von Willebrand factor A domain containing 1 (VWA1), Equus caballus

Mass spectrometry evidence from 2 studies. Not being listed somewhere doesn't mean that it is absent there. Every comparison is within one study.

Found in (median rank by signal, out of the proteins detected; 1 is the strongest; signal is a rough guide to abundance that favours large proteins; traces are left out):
articular cartilage	rank 400 of 3000 (1 study)
deep digital flexor tendon	rank 1300 of 3900 (1 study)
superficial digital flexor tendon	rank 1400 of 4600 (1 study)
common digital extensor tendon	rank 1700 of 3800 (1 study)